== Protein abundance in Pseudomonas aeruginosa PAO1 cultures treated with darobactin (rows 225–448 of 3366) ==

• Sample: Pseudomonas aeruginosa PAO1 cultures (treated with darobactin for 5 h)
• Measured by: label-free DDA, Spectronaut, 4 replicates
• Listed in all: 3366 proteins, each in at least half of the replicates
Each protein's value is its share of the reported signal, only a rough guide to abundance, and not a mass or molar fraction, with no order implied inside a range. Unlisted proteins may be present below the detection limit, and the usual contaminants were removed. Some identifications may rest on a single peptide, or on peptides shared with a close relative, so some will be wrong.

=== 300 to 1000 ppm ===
Gene	Name
accA	Acetyl-coenzyme A carboxylase carboxyl transferase subunit alpha
acsA1	Acetyl-coenzyme A synthetase 1
algC	Phosphomannomutase/phosphoglucomutase
algR	Positive alginate biosynthesis regulatory protein
amgR	DNA-binding dual transcriptional regulator OmpR
anr	Transcriptional activator protein anr
ansB	Glutaminase-asparaginase
argG	Argininosuccinate synthase
argJ	Arginine biosynthesis bifunctional protein ArgJ
aruG	Arginine N-succinyltransferase subunit beta
asd	Aspartate-semialdehyde dehydrogenase
aspS	Aspartate--tRNA(Asp/Asn) ligase
astB	N-succinylarginine dihydrolase
astD	N-succinylglutamate 5-semialdehyde dehydrogenase
atpC	ATP synthase epsilon chain
bamD	Outer membrane protein assembly factor BamD
bauA	Beta-alanine--pyruvate aminotransferase
bcp	thioredoxin-dependent peroxiredoxin
betB	NAD/NADP-dependent betaine aldehyde dehydrogenase
bkdA1	2-oxoisovalerate dehydrogenase subunit alpha
bkdA2	2-oxoisovalerate dehydrogenase subunit beta
bkdB	Lipoamide acyltransferase component of branched-chain alpha-keto acid dehydrogenase complex
carA	Carbamoyl phosphate synthase small chain
ccoO1	Cytochrome c oxidase, cbb3-type, CcoO subunit
ccoO2	Cytochrome c oxidase, cbb3-type, CcoO subunit
clpA	ATP-binding protease component ClpA
clpV1	AAA+ ATPase ClpV1
clpX	ATP-dependent Clp protease ATP-binding subunit ClpX
codB	Cytosine permease
cycB	Cytochrome c5
cysI	Sulfite reductase
cysNC	Bifunctional enzyme CysN/CysC
dacC	serine-type D-Ala-D-Ala carboxypeptidase
dadA1	D-amino acid dehydrogenase 1
dadX	Alanine racemase, catabolic
dapA	4-hydroxy-tetrahydrodipicolinate synthase
dapB	4-hydroxy-tetrahydrodipicolinate reductase
dapD	2,3,4,5-tetrahydropyridine-2,6-dicarboxylate N-succinyltransferase
davD	Glutarate-semialdehyde dehydrogenase
dhcB	3-oxoadipate CoA-transferase
dnaJ	Chaperone protein DnaJ
eda	2-dehydro-3-deoxy-phosphogluconate aldolase
edd	Phosphogluconate dehydratase
fabA	3-hydroxydecanoyl-[acyl-carrier-protein] dehydratase
fabB	3-oxoacyl-[acyl-carrier-protein] synthase 1
fabD	Malonyl CoA-acyl carrier protein transacylase
fabF1	3-oxoacyl-[acyl-carrier-protein] synthase 2
fabV	Enoyl-[acyl-carrier-protein] reductase [NADH]
fabY	Beta-ketoacyl-[acyl-carrier-protein] synthase FabY
fadB	Fatty acid oxidation complex subunit alpha
fba	Fructose-bisphosphate aldolase
fdhE	Protein FdhE homolog
fklB	Peptidyl-prolyl cis-trans isomerase
folE2	GTP cyclohydrolase 1 2
ftsA	Cell division protein FtsA
ftsH	ATP-dependent zinc metalloprotease FtsH
fumC1	Fumarate hydratase class II 1
galU	UTP--glucose-1-phosphate uridylyltransferase
gatA	Glutamyl-tRNA(Gln) amidotransferase subunit A
gatB	Aspartyl/glutamyl-tRNA(Asn/Gln) amidotransferase subunit B
gcd	Glucose dehydrogenase
glnK	Nitrogen regulatory protein P-II 2
glnS	Glutamine--tRNA ligase
glpD	Glycerol-3-phosphate dehydrogenase
gltA	Citrate synthase
gpmI	2,3-bisphosphoglycerate-independent phosphoglycerate mutase
guaA	GMP synthase [glutamine-hydrolyzing]
gyrA	DNA gyrase subunit A
gyrB	DNA gyrase subunit B
hemB	Delta-aminolevulinic acid dehydratase
hemL	Glutamate-1-semialdehyde 2,1-aminomutase
hisD	Histidinol dehydrogenase
hmgA	Homogentisate 1,2-dioxygenase
hslU	ATP-dependent protease ATPase subunit HslU
ibpA	Heat-shock protein IbpA
ihfA	Integration host factor subunit alpha
ileS	Isoleucine--tRNA ligase
ispB	Octaprenyl-diphosphate synthase
katA	Catalase A
lap	Aminopeptidase
leuS	Leucine--tRNA ligase
liuA	Isovaleryl-CoA dehydrogenase, mitochondrial
liuD	Methylcrotonyl-CoA carboxylase, alpha-subunit (Biotin-containing)
lon	Lon protease
lpxC	UDP-3-O-acyl-N-acetylglucosamine deacetylase
lysC	Aspartokinase
maiA	Maleylacetoacetate isomerase
metF	Methylenetetrahydrofolate reductase
metG	Methionine--tRNA ligase
mexB	Multidrug resistance protein MexB
mmsB	3-hydroxyisobutyrate dehydrogenase
moaB2	Molybdenum cofactor biosynthesis protein B
mqo2	Probable malate:quinone oxidoreductase 2
murA	UDP-N-acetylglucosamine 1-carboxyvinyltransferase
nirQ	Denitrification regulatory protein NirQ
nqrA	Na(+)-translocating NADH-quinone reductase subunit A
nuoB	NADH-quinone oxidoreductase subunit B
nuoC	NADH-quinone oxidoreductase subunit C/D
opgG	Glucans biosynthesis protein G
opr86	Outer membrane protein assembly factor BamA
oprE	Anaerobically-induced outer membrane porin OprE
oprH	PhoP/Q and low Mg2+ inducible outer membrane protein H1
osmE	Osmotically inducible lipoprotein OsmE
PA0102	Carbonic anhydrase
PA0164	Probable gamma-glutamyltranspeptidase
PA0284	DUF2292 domain-containing protein
PA0400	Probable cystathionine gamma-lyase
PA0423	UPF0312 protein PA0423
PA0588	PrkA AAA domain-containing protein
PA1011	Outer membrane protein assembly factor BamC
PA1242	Peptidase S8/S53 domain-containing protein
PA1243	histidine kinase
PA1288	Probable outer membrane protein
PA1324	Carboxypeptidase regulatory-like domain-containing protein
PA1339	Amino acid ABC transporter ATP binding protein
PA1464	Probable purine-binding chemotaxis protein
PA1466	Glutathione S-transferase
PA1601	Probable aldehyde dehydrogenase
PA1654	Probable aminotransferase
PA1677	Isochorismatase-like domain-containing protein
PA1830	SCP2 domain-containing protein
PA2110	Carboxyltransferase domain-containing protein
PA2111	Carboxyltransferase domain-containing protein
PA2318	(S)-ureidoglycine aminohydrolase cupin domain-containing protein
PA2323	Probable glyceraldehyde-3-phosphate dehydrogenase
PA2330	Acyl-CoA dehydrogenase/oxidase N-terminal domain-containing protein
PA2402	Probable non-ribosomal peptide synthetase
PA2575	Nitroreductase domain-containing protein
PA2953	Electron transfer flavoprotein-ubiquinone oxidoreductase
PA3040	DUF883 domain-containing protein
PA3074	VWFA domain-containing protein
PA3187	Probable ATP-binding component of ABC transporter
PA3302	MaoC-like domain-containing protein
PA3330	Probable short chain dehydrogenase
PA3349	Probable chemotaxis protein
PA3450	Probable antioxidant protein
PA3580	Cys-tRNA(Pro)/Cys-tRNA(Cys) deacylase
PA3647	Skp-like protein
PA3716	WG repeat-containing protein
PA3731	PspA/IM30 family protein
PA3732	DUF2170 family protein
PA3822	Sec translocon accessory complex subunit YajC
PA4073	Probable aldehyde dehydrogenase
PA4131	Probable iron-sulfur protein
PA4322	AAA+ ATPase domain-containing protein
PA4333	Fumarate hydratase class I
PA4352	UspA domain-containing protein
PA4372	Imelysin-like domain-containing protein
PA4423	Penicillin-binding protein activator
PA4429	Probable cytochrome c1
PA4441	Z-ring associated protein G
PA4495	DUF541 domain-containing protein
PA4632	Peptidase M48 domain-containing protein
PA4842	DUF2333 family protein
PA4907	Probable short-chain dehydrogenase
PA5005	Probable carbamoyl transferase
PA5134	Probable carboxyl-terminal protease
PA5152	Probable ATP-binding component of ABC transporter
PA5201	S1 motif domain-containing protein
PA5286	YjbQ family protein
PA5312	Probable aldehyde dehydrogenase
PA5436	Biotin carboxylase
PA5528	Tim44-like domain-containing protein
pchG	Pyochelin biosynthetic protein PchG
pepA	Cytosol aminopeptidase
pepN	Aminopeptidase N
phoP	Two-component response regulator PhoP
phzE1	anthranilate synthase
phzF1	Trans-2,3-dihydro-3-hydroxyanthranilate isomerase
phzM	Phenazine-1-carboxylate N-methyltransferase
pilF	Type IV pilus assembly protein PilF
pilJ	Protein PilJ
pilQ	Fimbrial assembly protein PilQ
pmpR	Transcriptional regulatory protein PmpR
ppa	Inorganic pyrophosphatase
ppiC2	Peptidyl-prolyl cis-trans isomerase C
ppiD	Periplasmic chaperone PpiD
ppk	Polyphosphate kinase
pqsC	2-heptyl-4(1H)-quinolone synthase subunit PqsC
pqsD	Anthraniloyl-CoA anthraniloyltransferase
proA	Gamma-glutamyl phosphate reductase
proS	Proline--tRNA ligase
prpC	Citrate synthase
purC	Phosphoribosylaminoimidazole-succinocarboxamide synthase
purD	Phosphoribosylamine--glycine ligase
purH	Bifunctional purine biosynthesis protein PurH
purL	Phosphoribosylformylglycinamidine synthase
purM	Phosphoribosylformylglycinamidine cyclo-ligase
pvdD	Pyoverdine synthetase D
qor	Quinone oxidoreductase
rdgC	Recombination-associated protein RdgC
ribB	3,4-dihydroxy-2-butanone 4-phosphate synthase
ribH	6,7-dimethyl-8-ribityllumazine synthase
rmlA	Glucose-1-phosphate thymidylyltransferase
rmlC	dTDP-4-dehydrorhamnose 3,5-epimerase
rpmH	Large ribosomal subunit protein bL34
rpoD	RNA polymerase sigma factor RpoD
rpsS	Small ribosomal subunit protein uS19
sdhD	Succinate dehydrogenase hydrophobic membrane anchor subunit
secA	Protein translocase subunit SecA
secB	Protein-export protein SecB
secF	Protein translocase subunit SecF
serC	Phosphoserine aminotransferase
speA	Probable short-chain dehydrogenase
spoOJ	Probable chromosome-partitioning protein ParB
tal	Transaldolase
thrC	Threonine synthase
thrS	Threonine--tRNA ligase
tolQ	Tol-Pal system protein TolQ
tpiA	Triosephosphate isomerase
tpx	Thiol peroxidase
trpS	Tryptophan--tRNA ligase
trxB1	Thioredoxin reductase
tsaD	tRNA N6-adenosine threonylcarbamoyltransferase
tssB1	Type VI secretion system sheath protein TssB1
tssC1	Type VI secretion system sheath protein TssC1
typA	Large ribosomal subunit assembly factor BipA
ubiE	Ubiquinone/menaquinone biosynthesis C-methyltransferase UbiE
valS	Valine--tRNA ligase
wbpE	UDP-2-acetamido-2-deoxy-3-oxo-D-glucuronate aminotransferase
wbpG	LPS biosynthesis protein WbpG
wzz	O-antigen chain length regulator
zipA	Cell division protein ZipA
zwf	Glucose-6-phosphate 1-dehydrogenase